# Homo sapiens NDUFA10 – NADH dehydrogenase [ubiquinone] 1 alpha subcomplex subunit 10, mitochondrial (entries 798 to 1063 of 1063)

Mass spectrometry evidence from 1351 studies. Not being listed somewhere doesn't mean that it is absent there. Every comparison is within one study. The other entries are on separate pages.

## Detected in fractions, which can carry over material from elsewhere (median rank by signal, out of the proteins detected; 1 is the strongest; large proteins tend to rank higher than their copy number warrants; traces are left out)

K562 cells, mitochondria insoluble fraction [rank 400 of 2700 (1 study)]
IMR-90 cells, insoluble fraction [rank 670 of 7300 (1 study)]
umbilical vein endothelial cells, mitochondria [rank 430 of 2900 (1 study)]
AMO-1 cells, cell surface [rank 440 of 3000 (2 studies, 420 to 460)]
brain, extracellular matrix [rank 280 of 1200 (1 study)]
fibroblasts, mitochondria-enriched membranes [rank 440 of 3100 (1 study)]
substantia nigra, neuromelanin granules [rank 340 of 1800 (1 study)]
HEK293 cells, mitochondria [rank 440 of 2900 (7 studies, 260 to 810)]
angular gyrus, sarkosyl-insoluble fraction [rank 780 of 7500 (1 study)]
RPMI 8226 cells, cell surface [rank 490 of 2900 (2 studies, 460 to 510)]
substantia nigra pars compacta, neuromelanin granules [rank 320 of 1200 (1 study)]
LAPC-4 cells, extracellular vesicles [rank 700 of 5600 (1 study)]
HEK293F cells, microsomes [rank 570 of 3500 (1 study)]
hippocampus, lysis buffer extract [rank 630 of 4300 (1 study)]
NLF cells, plasma membrane [rank 640 of 4300 (1 study)]
neuroblastoma xenograft, plasma membrane [rank 650 of 4300 (1 study)]
EBV B lymphoblastoid cells, cell surface [rank 520 of 2700 (1 study)]
BEL-1 cells, cell surface [rank 480 of 2300 (1 study)]
HEK293F cells, nucleus [rank 730 of 5100 (1 study)]
A549 cells, nucleus [rank 400 of 1500 (1 study)]
fetal cortex cerebroids, soluble ECM fraction [rank 550 of 2800 (1 study)]
kidney organoids, extracellular matrix [rank 610 of 3500 (1 study)]
kidney organoids, cellular fraction [rank 680 of 4100 (1 study)]
pancreatic cancer cell lines, nucleus [rank 580 of 2800 (1 study)]
RS4;11 cells, cell surface [rank 570 of 2600 (1 study)]
SHEP21N cells, membranes [rank 650 of 3200 (1 study)]
ARH-77 cells, cell surface [rank 570 of 2500 (1 study)]
iPSC-derived cortical neurons, insoluble fraction [rank 660 of 3200 (1 study)]
BLaER1 cells, chromatin [rank 820 of 4800 (1 study)]
liver, low-speed pellet [rank 710 of 3600 (1 study)]
retina, RIPA buffer extract [rank 800 of 4600 (1 study)]
fetal cortex cerebroids, insoluble extracellular matrix fraction [rank 600 of 2500 (1 study)]
BV-173 cells, cell surface [rank 600 of 2500 (1 study)]
adipocytes, mitochondria [rank 550 of 2000 (1 study)]
MCF7 cells, membrane and organelle fraction [rank 520 of 1800 (1 study)]
U2OS cells, mitochondria [rank 590 of 2100 (1 study)]
HCT116 cells, nucleus [rank 760 of 3500 (3 studies, 410 to 1000)]
virions (Human betaherpesvirus 5 with Homo sapiens) [rank 680 of 2800 (1 study)]
retina, lysis buffer extract [rank 870 of 4400 (1 study)]
cerebral cortex, microvessels [rank 1000 of 6100 (1 study)]
trophectoderm stem cells, nanovesicles [rank 600 of 2100 (1 study)]
K562 cells, mitochondria soluble fraction [rank 620 of 2200 (1 study)]
PC-3 cells, membranes [rank 910 of 4600 (1 study)]
liver, microsomes [rank 840 of 3800 (1 study)]
KOPN-8 cells, cell surface [rank 630 of 2100 (1 study)]
Kelly cells, plasma membrane [rank 790 of 3400 (1 study)]
NCCIT cells, membranes [rank 800 of 3400 (1 study)]
U2OS cells, chromatin [rank 910 of 4400 (2 studies, 840 to 980)]
H1299 cells, nuclear inclusions [rank 810 of 3300 (1 study)]
engineered vascular tissue, soluble extract [rank 1300 of 8100 (1 study)]
IMR-5 cells, plasma membrane [rank 960 of 4500 (1 study)]
N/TERT keratinocytes, cell surface [rank 780 of 2800 (1 study)]
iPSC-derived cardiac fibroblast matrix, decellularized extracellular matrix [rank 1100 of 5700 (1 study)]
glioblastoma cells, mitochondria-associated membranes [rank 1300 of 7500 (1 study)]
fibroblasts, organelles [rank 1300 of 6700 (1 study)]
NB-EBC1 cells, plasma membrane [rank 1100 of 5000 (1 study)]
NBL-S cells, plasma membrane [rank 1100 of 4800 (1 study)]
hippocampus, RIPA buffer extract [rank 1000 of 4200 (1 study)]
fibroblasts, organelles (Homo sapiens with Murine respirovirus) [rank 1400 of 6700 (1 study)]
16HBE14o- cells, microvesicles [rank 1100 of 3800 (1 study)]
K562 cells, NP-40-soluble fraction [rank 1300 of 5400 (1 study)]
RPE1 cells, chromatin [rank 1200 of 4600 (1 study)]
rhabdomyosarcoma cells, membranes [rank 1200 of 4500 (1 study)]
SH-SY5Y cells, plasma membrane [rank 1300 of 4600 (1 study)]
metastatic melanoma tissue, extracellular vesicles [rank 1600 of 6000 (1 study)]
fibroblasts, nucleus [rank 1700 of 6600 (1 study)]
fibroblasts, nucleus (Homo sapiens with Murine respirovirus) [rank 1800 of 6600 (1 study)]
IMR-90 cells, soluble fraction [rank 2000 of 7100 (1 study)]

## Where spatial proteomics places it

mitochondrion [U2OS cells, NCI-H1568 cells, NCI-H1975 cells, NCI-H2009 cells, NCI-H727 cells, Flp-In 293 cells, MRC-5 cells, fibroblasts, HFFF2 cells, liver, HEK293 cells, SGBS adipocytes, THP-1 cells, iNeurons, iPSC-CMs, CFBE41o- cells, A549 cells]

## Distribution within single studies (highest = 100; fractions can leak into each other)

bone cancer cell lines 100, biliary tract cancer cell lines 87, esophagus cancer cell lines 82, pleura cancer cell lines 75, down to haematopoietic and lymphoid cancer cell lines 49
SK-BR-3 cells 100, LCC2 cells 81, HCC1187 cells 65, MCF7 cells 64, down to HCC1937 cells 45
hepatocytes 100, Kupffer cells 41, hepatic stellate cells 17, liver sinusoidal endothelial cells 11
EBV B lymphoblastoid cells cell surface 100, BEL-1 cells cell surface 98, BV-173 cells cell surface 93, RS4;11 cells cell surface 90, down to REH cells cell surface 41
HL-60 cells 100, MOLM-13 cells 72, MV4-11 cells 58, SIG-M5 cells 54, down to ML-2 cells 16
TT cells 100, KYSE-270 cells 99, SU.86.86 cells 78, COR-L24 cells 36
foreskin fibroblasts 100, 2102Ep cells 47, embryonic stem cells 41
NUGC cells 100, HFE cells 59, MKN cells 46
fractions of trophectoderm stem cells: nanovesicles 100, whole 46
HepG2 cells 100, HuH-1 cells 55, SNU-387 cells 53, SNU-182 cells 44, down to PH5CH hepatocytes 29
SK-MEL-2 cells 100, MCF7 cells 95, BLM cells 90, NCI-H2030 cells 83, down to LPS141 cells 41
PANC-1 cells 100, HPAC cells 98, AsPC-1 cells 95, MIA PaCa-2 cells 68, down to Panc 10.05 cells 48
HepG2 cells 100, HuH-1 cells 55, SNU-387 cells 52, SNU-182 cells 44, down to PH5CH-LTm cells 26
MCF10A cells 100, BT-549 cells 31, MDA-MB-231 cells 17
fractions of HEK293T cells: whole 100, microsomes 43, REEP5-positive ER membrane vesicles 38
fractions of HEK293T cells: whole 100, SEC61b-positive ER membrane vesicles 43, microsomes 34
fractions of MDA-MB-231 cells: motile vesicles 100, blebbisomes 77, large extracellular vesicles 11, small extracellular vesicles 1

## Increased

human 1BR3-hTERT immortalized fibroblasts | 6 Gy irradiation (48 h) vs untreated, in PBRM1 knockout cells | 1.5x (n=2)
human ASC/TERT1 adipose-derived mesenchymal stem cells carrying an empty vector | osteogenic induction for 14 days vs growth medium (day 0), mock control cells | 1.7x (n=3)
human ASC/TERT1 adipose-derived mesenchymal stem cells carrying a control shRNA vector | osteogenic induction for 14 days vs growth medium (day 0), control shRNA cells | 1.6x (n=3)
human bone marrow-derived mesenchymal stromal cells expanded in culture | adipogenic differentiation (14 days) vs undifferentiated | 2.2x (n=5)
10-week cortical organoids differentiated from human induced pluripotent stem cells vs human induced pluripotent stem cells (UCLiOO017-A-1 line) | cortical organoids (BrainPhys medium) vs undifferentiated iPSCs | 2.1x (n=3)
normal human dermal fibroblasts cultured in vitro | conversion into adipocyte-like cells vs non-converted fibroblasts | 1.5x (n=6)
human neocortex-derived neuroepithelial stem cell cultures | 120 days of differentiation vs undifferentiated stem cells | 1.5x (n=2)
adipocytes differentiated in culture from stromal vascular fraction cells of human subcutaneous adipose tissue | rosiglitazone vs solvent control | 2.3x (n=7)
human GSC456 glioblastoma stem cells | YRDC knockdown vs control knockdown, both in high threonine medium | 1.5x (n=4)
human Flp-In T-REx HEK293 cells inducibly expressing V5-FLAG-tagged GCase or empty vector | E326K GCase overexpression vs empty vector | 1.8x (n=2)
human HEK293 cells | alternative oxidase expression vs none, in COX4I1/COX4I2 knockout cells | 2.9x (n=3, technical repeats)
human HEK293 cells | alternative oxidase expression vs none, in COX6B1 knockout cells | 2.2x (n=3, technical repeats)
human HEK293 cells | AOX expression in COX6B1 knockout vs COX6B1 knockout | 2x (n=3)
human HEK293T cells | MG132 vs DMSO in cysteine-free medium | 2x (n=4)
human induced pluripotent stem cells undergoing hepatogenic differentiation | day 12 of hepatogenic differentiation vs day 0 undifferentiated | 1.5x (n=4)
human induced pluripotent stem cells undergoing hepatogenic differentiation | day 20 of HC3X differentiation vs day 0 undifferentiated | 1.6x (n=4)
human HMC3 microglial cells | Torin2 (24 h) vs DMSO | 1.5x (n=3)
H9 human embryonic stem cells differentiating into induced neurons by NGN2 induction | day 10 vs day 0 of neuronal differentiation | 1.5x (n=2)
H9 human embryonic stem cells differentiating into induced neurons by NGN2 induction | day 12 vs day 0 of neuronal differentiation | 1.9x (n=2)
human iPSC-derived NGN2-induced glial-free excitatory neurons (igNeurons) differentiated from iPSCs | day 40 neurons vs undifferentiated iPSCs | 3.9x (n=3)
human iPSC-derived cells carrying doxycycline-inducible NGN2, cultured feeder-free | day 7 of neuronal induction vs undifferentiated iPSCs | 1.9x (n=3)
human iPSC-derived cells carrying doxycycline-inducible NGN2, cultured feeder-free | day 14 of neuronal induction vs undifferentiated iPSCs | 2.3x (n=3)
human iPSC-derived cardiomyocytes | day 60 vs day 5 of maturation, wild type | 7.7x (n=3)
human KOLF2.1J iPSCs differentiated into neurons in culture | day 7 of neuronal differentiation vs undifferentiated iPSCs | 2.6x (n=5)
human KOLF2.1J iPSCs differentiated into neurons in culture | day 10 of neuronal differentiation vs undifferentiated iPSCs | 2.3x (n=5)
human KOLF2.1J iPSCs differentiated into neurons in culture | day 14 of neuronal differentiation vs undifferentiated iPSCs | 2.3x (n=5)
human KOLF2.1J iPSCs differentiated into neurons in culture | day 21 of neuronal differentiation vs undifferentiated iPSCs | 2.4x (n=5)
human KOLF2.1J iPSCs differentiated into neurons in culture | day 28 of neuronal differentiation vs undifferentiated iPSCs | 2.7x (n=5)
human Ff-I01 iPSCs differentiated into hepatocyte-like cells in 2D culture | day 13 of differentiation vs day 0 iPSCs | 1.7x (n=3)
human Ff-I01 iPSCs differentiated into hepatocyte-like cells in 2D culture | day 17 of differentiation vs day 0 iPSCs | 3.1x (n=2)
human Ff-I01 iPSCs differentiated into hepatocyte-like cells in 2D culture | day 21 of differentiation vs day 0 iPSCs | 2x (n=3)
human jejunal enteroids derived from adult stem cells | basal-out suspension culture vs Matrigel culture, both in differentiation medium for 6 days | 1.8x (n=4)
human jejunal enteroids derived from adult stem cells | apical-out suspension culture vs Matrigel culture, both in differentiation medium for 6 days | 1.7x (n=4)
human K562 cells with SNORD127 gene inactivated | PMA vs untreated, in SNORD127-inactivated cells | 2.2x (n=3)
human K562 cells with SNORD98 gene inactivated | PMA vs untreated, in SNORD98-inactivated cells | 1.6x (n=4)
human K562 cells with SNORD91A gene inactivated | PMA vs untreated, in SNORD91A-inactivated cells | 1.6x (n=4)
immortalized human KM155C25 skeletal muscle satellite cells | differentiation day 1 (24 h) vs proliferating myoblasts (day -1) | 1.4x (n=3)
immortalized human KM155C25 skeletal muscle satellite cells | differentiation day 2 (48 h) vs proliferating myoblasts (day -1) | 1.4x (n=3)
immortalized human KM155C25 skeletal muscle satellite cells | differentiation day 3 (72 h) vs proliferating myoblasts (day -1) | 1.4x (n=3)
immortalized human KM155C25 skeletal muscle satellite cells | differentiation day 4 (96 h) vs proliferating myoblasts (day -1) | 1.5x (n=3)
human MDA-MB-231 breast cancer cells | palbociclib (7 days) vs DMSO, in serum-containing medium | 1.6x (n=2)
human MDA-MB-231 breast cancer cells | palbociclib (7 days) vs DMSO, serum-free medium for the last 24 h | 1.6x (n=3)
human MDA-MB-231 triple-negative breast cancer cells | radioresistant vs parental (radiosensitive) | 2.6x (n=3)
pancreatic cells differentiated in vitro from human embryonic stem cell line HUES8 | day 59 duct-like organoids vs day 13 pancreatic progenitors | 2x (n=3)
human PaTu-8902 pancreatic cancer cells | 500 nM brequinar (7 days) vs DMSO | 1.3x (n=3)
human PC-3 prostate cancer cells | long-term zinc treatment vs untreated | 1.5x (n=3)
primary human retinal endothelial cells | miR-143 mimic vs scrambled control miRNA | 1.6x (n=4)
human SH-SY5Y neuroblastoma cells | FT671 vs DMSO, undifferentiated | 1.5x (n=3)
human SH-SY5Y neuroblastoma cells | retinoic acid in 10% FBS for 6 days vs undifferentiated | 2.1x (n=3)
human SH-SY5Y neuroblastoma cells | retinoic acid in 3% FBS for 6 days vs undifferentiated | 1.6x (n=3)
human SH-SY5Y neuroblastoma cells | retinoic acid then retinoic acid plus TPA in 3% FBS for 6 days vs undifferentiated | 1.6x (n=3)
vastus lateralis skeletal muscle of adult men | long-term endurance training vs untrained, in men | 1.3x (n=9)
vastus lateralis skeletal muscle of adult women | long-term endurance training vs untrained, in women | 1.4x (n=8)
human SW620 colorectal cancer cells | oxaliplatin vs untreated, both with OGT knockdown | 1.7x (n=3)
human SW620 colorectal adenocarcinoma cells vs human SW480 colorectal adenocarcinoma cells | SW620 vs SW480 cells | 1.6x (n=3)
PMA-differentiated human THP-1 macrophages | MVA infection (12 h) vs mock-infected (12 h) | 1.4x (n=2)
PMA-differentiated human THP-1 macrophages | MVA infection with cytosine arabinoside (12 h) vs mock-infected (12 h) | 1.4x (n=2)
PMA-differentiated human THP-1 macrophages vs human THP-1 cells | PMA-differentiated M0 macrophages vs undifferentiated THP-1 monocytes | 1.8x (n=3)
human WaGa Merkel cell carcinoma cells | TA shRNA knockdown vs no knockdown, both with doxycycline for 9 days | 1.5x (n=3)

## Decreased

human A1847 ovarian cancer cells | thalidomide-degrader-resistant vs parental | 1.5x (n=4)
human acute myeloid leukaemia cells | TGS1 knockdown vs control shRNA | 1.6x (n=3)
primary B cells isolated from human peripheral blood and cultured | EBV infection (2 days) vs uninfected | 1.4x (n=3)
primary B cells isolated from human peripheral blood and cultured | EBV infection (4 days) vs uninfected | 1.5x (n=3)
primary B cells isolated from human peripheral blood and cultured | EBV infection (7 days) vs uninfected | 1.4x (n=3)
primary B cells isolated from human peripheral blood and cultured | EBV infection (14 days) vs uninfected | 1.4x (n=3)
primary B cells isolated from human peripheral blood and cultured | EBV infection (28 days) vs uninfected | 1.5x (n=3)
human BT-549 breast cancer cells vs human MCF-10A breast epithelial cells | BT-549 triple-negative breast cancer cells vs non-tumorigenic MCF-10A cells | 3.1x (n=9)
human BxPC-3 pancreatic ductal adenocarcinoma cells | RS-35d (20 µM, 24 h) vs DMSO vehicle | quantified only in Control (n=3)
cultured human cancer cells | IMT1 (24 h) vs untreated | 1.6x (n=5)
cultured human cancer cells | IMT1 (48 h) vs untreated | 1.6x (n=5)
cultured human cancer cells | IMT1 (96 h) vs untreated | 2.2x (n=5)
human cerebral organoids derived from stem cells | day 25 vs day 0 of differentiation | 1.4x (n=4)
human cerebral organoids derived from stem cells | day 43 vs day 0 of differentiation | 1.5x (n=4)
human cerebral organoids derived from stem cells | day 70 vs day 0 of differentiation | 1.5x (n=4)
human cerebral organoids derived from stem cells | day 120 vs day 0 of differentiation | 1.7x (n=4)
extracellular vesicles isolated from the interstitium of human colon tissue | colon tumour vs non-tumour mucosa | 2x (n=10)
formalin-fixed paraffin-embedded tissue from colorectal cancer patients | primary colorectal cancer tumour vs normal colon tissue | 1.5x (n=16)
colon tissue from colorectal cancer patients | colorectal cancer tumor vs adjacent normal tissue | 1.8x (n=45)
esophageal biopsies from humans | Barrett's esophagus vs normal esophagus | 11x (n=5)
cultured human granulosa cells from patients undergoing reproductive procedures | 30 µM cannabidiol for 24 h vs ethanol solvent control | 1.7x (n=5)
human HAP1 cells | USP18 knockout vs wild type, both treated with IFN | 1.6x (n=3)
left ventricular heart tissue of humans | Barth syndrome vs non-failing donors | 3.2x (n=13)
human HEK293 cells | MRPS31 knockout vs wild type | 4.3x (n=4)
mitochondria isolated from human HEK293 cells | GTPBP8 knockout vs wild type | 15x (n=3)
human HEK293 cells | COX6B1 knockout vs wild type | 2.8x (n=3)
human HEK293 cells | ATP5F1B knockout vs wild type | 4.4x (n=3)
human HEK293 cells | SDHA knockout vs control | 2.4x (n=3)
human HEK293T cells | NDUFA8 knockout vs wild type | 2.6x (n=3)
human HEK293T cells | NDUFAF1 knockout vs wild type | 3.6x (n=3)
human HEK293T cells | NDUFAF4 knockout vs wild type | 4.3x (n=3)
human HEK293T cells | NDUFB10 knockout vs wild type | 3.8x (n=3); this study has 2 more such comparisons
lysosomes isolated by Lyso-IP from human K562 CRISPRi cells (total lysosomal extract) | MYLIP knockdown vs non-targeting control | 1.3x (n=3)
adjacent non-tumour kidney tissue from patients with chromophobe renal cell carcinoma | chromophobe renal cell carcinoma tumour vs adjacent healthy kidney tissue | 5.2x (n=10)
kidney organoids differentiated from human induced pluripotent stem cells | day 34 vs day 22 of differentiation | 1.7x (n=3)
liver tissue from patients with hepatocellular carcinoma | hepatocellular carcinoma tumor vs adjacent non-tumor tissue | 2.5x (n=124)
liver tissue of hepatocellular carcinoma patients | hepatocellular carcinoma tumor vs matched adjacent non-tumor tissue | 1.7x (n=8)
liver tissue of patients with metastatic colorectal cancer vs colon tissue of patients with metastatic colorectal cancer | liver metastasis vs normal adjacent colon mucosa | 2.5x (n=4)
RIPA-soluble protein fraction of human liver tissue | severe alcohol-related hepatitis vs healthy liver | 1.8x (n=11)
membrane proteins from human lung adenocarcinoma cell lines | CL1-5 cell line vs CL1-0 cell line | 2.3x (n=3)
monocyte-derived myeloid cells from healthy human blood donors vs monocytes from healthy human blood donors | M1 macrophages vs monocytes | 1.9x (n=3)
human MDA-MB-231 triple-negative breast cancer cells | TR-57 (150 nM, 48 h) vs DMSO vehicle | 3.4x (n=11)
human MDA-MB-231 breast cancer cells vs human MCF-10A breast epithelial cells | MDA-MB-231 triple-negative breast cancer cells vs non-tumorigenic MCF-10A cells | 5.7x (n=9)
human MDA-MB-435 cells | CPYPP (10 µM, 24 h) vs untreated | 1.6x (n=2)
WHO grade I meningioma tumour tissue from patients | formalin-fixed paraffin-embedded vs fresh frozen preservation | 2.5x (n=8)
human high-grade serous ovarian cancer cells | BCL2 inhibitor (72 h) vs DMSO | 1.6x (n=3)
formalin-fixed paraffin-embedded pancreas tissue from people | pancreatic ductal adenocarcinoma vs normal | 1.5x (n=9)
in vitro differentiated human SGBS adipocytes | 10 µM TBBPA vs DMSO (8 days) | 1.7x (n=4)
human SH-SY5Y neuroblastoma cells | differentiation for 10 days vs undifferentiated, wild type | 1.6x (n=3)
human SUM159 breast cancer cells | MZ1-resistant vs parental | 2.6x (n=4)
human U251 glioblastoma cells under continuous temozolomide treatment | temozolomide for 21 days vs untreated | 1.5x (n=5)
human U-2 OS osteosarcoma cells | 32 °C vs 37 °C in non-silencing control cells | 1.6x (n=4)
human U-2 OS osteosarcoma cells | 32 °C vs 37 °C in CPSF6 knockdown cells | 1.5x (n=4)
human WERI-RB1 retinoblastoma cells | etoposide-resistant WERI-ETOR vs parental WERI-RB1 | 1.8x (n=5)

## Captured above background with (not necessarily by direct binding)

anti-HA pull-downs from human A549 cells expressing HA-tagged viral proteins | HA-SARS-CoV ORF3b pull-down vs control pull-down | quantified only in SARS ORF3b (n=4)
anti-FLAG pull-downs from human cultured cells | COX4-Flag pull-down vs COA7 knockout control | 15x (n=3)
anti-FLAG pull-downs from human cultured cells | TMEM126A-Flag pull-down vs wild-type control, digitonin | 30x (n=3)
RNA pull-downs from nuclear extract of human cultured cells | AMANZI G RNA pull-down vs sense control RNA pull-down | quantified only in AMANZI G (n=3)
streptavidin pull-downs from human cultured cells expressing BirA*-Flag fusions | PHB2-BirA*-Flag pull-down vs BirA*-Flag alone | 6.3x (n=3)
streptavidin pull-downs of mitochondrial fractions from human cultured cells expressing TurboID (BF) fusions | NDUFA9 pull-down vs mitochondrial-targeted control, empty vector, DMSO | 2.2x (n=3)
anti-GFP pull-downs from human Flp-In cells expressing GFP, induced with doxycycline | HMGN5-GFP pull-down vs GFP alone | 2.2x (n=3)
streptavidin pull-downs of biotinylated proteins from human HCT116 cells expressing endogenous miniTurbo fusions | TOM20-miniTurbo BioID vs CPT1A-miniTurbo BioID control | 3.2x (n=2)
anti-FLAG pull-downs from human Flp-In T-REx HEK293 cells inducibly expressing V5-FLAG-tagged GCase or empty vector | wild-type GCase pull-down vs empty vector control | 14x (n=2)
anti-FLAG pull-downs from human Flp-In T-REx HEK293 cells inducibly expressing V5-FLAG-tagged GCase or empty vector | E326K GCase pull-down vs empty vector control | 16x (n=2)
anti-FLAG pull-downs from human Flp-In T-REx HEK293 cells inducibly expressing V5-FLAG-tagged GCase or empty vector | L444P GCase pull-down vs empty vector control | 15x (n=2)
anti-FLAG pull-downs from human HEK293 cells | FLAG-SFXN4 pull-down vs control pull-down | 10x (n=3)
anti-FLAG pull-downs from human HEK293 cells | COX4-FLAG pull-down vs untagged control | 8.3x (n=3)
streptavidin pull-downs of biotinylated proteins from mitochondria of human HEK293 Flp-In T-REx cells expressing BirA* fusions | GTPBP8-BirA* vs mitochondrial targeting sequence-BirA* control | 3.5x (n=3)
streptavidin pull-downs of biotinylated proteins from mitochondria of human HEK293 Flp-In T-REx cells expressing BirA* fusions | GTPBP8 S124A-BirA* vs mitochondrial targeting sequence-BirA* control | 4x (n=3)
Strep-Tactin pull-downs from human HEK293 cells with doxycycline-induced tagged protein expression | SLC12A6 pull-down vs GFP-SH control pull-down | 2.8x (n=2)
APEX2 proximity-labelling streptavidin pull-downs from human HEK293 Flp-In T-REx cells | APEX2-ULK1 vs APEX2 alone, both with non-targeting siRNA | 4.7x (n=3)
APEX2 proximity-labelling streptavidin pull-downs from human HEK293 Flp-In T-REx cells | APEX2-ULK1 vs APEX2 alone, both with FIP200 siRNA | 3.5x (n=3)
streptavidin pull-downs of biotin-labelled proteins from human HEK293 cells expressing mitochondrial matrix-targeted APEX2 | MTS-APEX2 labelling pull-down vs negative control | 13x (n=3)
antibody-guided proximity-labeling pull-downs from human HEK293T cells | anti-SSBP1 antibody vs control IgG | 5.6x (n=3)
anti-FLAG pull-downs from human HEK293T cells | NDUFAB1-FLAG pull-down vs wild-type control pull-down | 5.3x (n=3)
streptavidin pull-downs from human HEK293T cells transiently expressing BirA* fusion proteins | HDAC1-BirA* pull-down vs BirA*-NLS | 2.5x (n=3)
streptavidin pull-downs from human HEK293T cells transiently expressing BirA* fusion proteins | BirA*-CoREST1 pull-down vs BirA*-NLS | 2.5x (n=3)
streptavidin pull-downs from human HEK293T cells transiently expressing BirA* fusion proteins | BirA*-PHF21A pull-down vs BirA*-NLS | 3.5x (n=3)
anti-FLAG pull-downs from human HEK293T cells | FLAG-GABARAPL1 pull-down vs control | quantified only in GABARAPL1 WT (n=2)
anti-GFP pull-downs from human HEK293T cells transiently expressing split-Venus fragments | FAM134C homodimer pull-down vs Venus fragments alone | quantified only in FAM134C homodimer (n=3)
streptavidin pull-downs from methanol-fixed human HEK293T cells expressing profilin 1 variants, labelled in trans with antibody-APEX2 | SunTag-tagged PFN1 C71G vs untagged PFN1 C71G | quantified only in C71G SunTag (n=3)
anti-His pull-downs from human HEK293T Flp-In T-REx cells after DSP cross-linking and digitonin lysis | AFG3L2-His pull-down vs cells without His-tagged bait | 3.9x (n=4)
anti-His pull-downs from human HEK293T Flp-In T-REx cells after DSP cross-linking and digitonin lysis | AFG3L2 E408Q-His pull-down vs cells without His-tagged bait | 2.7x (n=4)
anti-FLAG pull-downs from human Huh7 cells | ATG7(2) pull-down vs uninduced control pull-down | 2.9x (n=3)
streptavidin pull-downs of biotinylated proteins from human MRC-5/hTERT lung fibroblasts expressing TurboID fusions | IFNAR1-TurboID vs Lyn11-GFP-TurboID, both with IFN-α2 for 60 min | 5x (n=3)
streptavidin pull-downs of biotinylated proteins from human MRC-5/hTERT lung fibroblasts expressing TurboID fusions | STAT1-TurboID vs TurboID-GFP, no IFN-α2 | 3.4x (n=3)
streptavidin pull-downs of biotinylated proteins from human MRC-5/hTERT lung fibroblasts expressing TurboID fusions | STAT1-TurboID vs TurboID-GFP, both with IFN-α2 for 20 min | 2.1x (n=3)
streptavidin pull-downs of biotinylated proteins from human MRC-5/hTERT lung fibroblasts expressing TurboID fusions | STAT1-TurboID vs TurboID-GFP, both with IFN-α2 for 120 min | 2.5x (n=3)
anti-EVI1 immunoprecipitates from nuclear lysates of human MUTZ3 cells vs IgG control immunoprecipitates from nuclear lysates of human MUTZ3 cells | EVI1 IP vs IgG IP, in 4x PLASS control cells | quantified only in EVI1 IP PLASS (n=3)
immunoprecipitates from human MV4-11 acute myeloid leukemia cells | anti-USP15 IP vs IgG IP, both after mitomycin C | 2.6x (n=3)
anti-HA immunoprecipitates from thymidine-synchronized S-phase human MV4-11 cells | HA-AURORA A pull-down vs empty vector control, both with RNase treatment | quantified only in AURKA bait +RNase (n=2)
streptavidin pull-downs from human cells with doxycycline-induced NRAS Q61R expression after 14 days of senescence induction | 673A-Ald probe pull-down vs DMSO no-probe control | 3.1x (n=4)
streptavidin pull-downs from patient-derived glioblastoma culture U3017MG | endocytosed biotinylated capture vs control capture, hypoxia | 4.7x (n=3)
anti-GFP pull-downs from human U2OS cells | GFP-VPS4a pull-down vs GFP control pull-down | 13x (n=3)
APEX2 proximity-labelling streptavidin pull-downs from human U2OS Flp-In T-REx cells expressing mitochondria-anchored FRB-FIS1 | APEX2-ULK1 wild type vs APEX2 alone, both tethered to mitochondria | 5.2x (n=3)
APEX2 proximity-labelling streptavidin pull-downs from human U2OS Flp-In T-REx cells expressing mitochondria-anchored FRB-FIS1 | APEX2-ULK1-K46I vs APEX2 alone, both tethered to mitochondria | 5.3x (n=3)
streptavidin pull-downs of biotinylated proteins from human U87-MG cells expressing doxycycline-induced MX2 constructs with TurboID | MX2-TurboID fusion vs TurboID released from MX2 (T2A control), no interferon | 2.3x (n=4)
streptavidin pull-downs of biotinylated proteins from human U87-MG cells expressing doxycycline-induced MX2 constructs with TurboID | MX2-TurboID fusion vs TurboID released from MX2 (T2A control), both infected with HSV-1 | 2.4x (n=4)
streptavidin pull-downs from human U87MG glioma cells | surface-biotinylated capture vs control capture, normoxia | 3.7x (n=3)

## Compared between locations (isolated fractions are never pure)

Homo sapiens | embryonal carcinoma cells vs foreskin fibroblasts | 2x lower (n=3)
extracellular vesicles isolated by density gradient from postmortem brain tissue of individuals with Alzheimer's disease | density fraction 7 (mitochondria-enriched EVs) vs fraction 4 (endo-lysosomal-enriched EVs) | 8.4x higher (n=8)
extracellular vesicles isolated by density gradient from postmortem brain tissue of individuals with Alzheimer's disease | density fraction 8 vs fraction 1 | 29x higher (n=5)
Homo sapiens CD4+ T cells | membrane/organelle fraction vs cytosol, resting cells | 5.9x higher (n=3)
Homo sapiens | cultured fibroblasts vs cultured keratinocytes | 2.4x lower (n=5)
Homo sapiens | embryonic stem cells vs foreskin fibroblasts | 2.4x lower (n=3)
Homo sapiens plasma membrane | HBMEC/ciB vs hCMEC/D3 plasma membrane | 1.6x lower (n=3)
Homo sapiens HEK293F cells | nuclear fraction vs cytoplasmic fraction | 4.8x higher (n=4)
human HEK293T cells expressing cleavable epitope-tagged REEP5 | microsomes vs cell lysate | 2.4x lower (n=3)
human HEK293T cells expressing cleavable epitope-tagged SEC61b | microsomes vs cell lysate | 2.6x lower (n=3)
Homo sapiens | hepatic stellate cells vs hepatocytes | 5.5x lower (n=3)
Homo sapiens | HepG2 cells vs PH5CH hepatocytes | 3.4x higher (n=3)
Homo sapiens | KURAMOCHI vs OVSAHO cells | 1.8x lower (n=6)
Homo sapiens | KURAMOCHI vs CAOV3 cells | 1.5x lower (n=6)
Homo sapiens | liver sinusoidal endothelial cells vs hepatocytes | 8.2x lower (n=3)
Homo sapiens | low-density vs normal-density neutrophils, both from G-CSF-treated donors | 1.9x higher (n=6)
extracellular vesicles from human MDA-MB-231 breast cancer cells | MoVes vs small EVs | 86x higher (n=3)
Homo sapiens | hSYN1::dTomato+ neurons vs SOX2::EGFP+ progenitors at day 40 | 1.4x higher (n=3)
Homo sapiens | hSYN1::dTomato+ neurons vs SOX2::EGFP+ progenitors at day 60 | 1.5x higher (n=3)
Homo sapiens | hSYN1::dTomato+ neurons vs SOX2::EGFP+ progenitors at day 90 | 1.3x higher (n=3)
Homo sapiens | RKO cells vs iPSCs | 1.3x higher (n=3)
laser-microdissected formalin-fixed post-mortem human brain tissue | white matter vs cortex in control brain | 2.5x lower (n=3)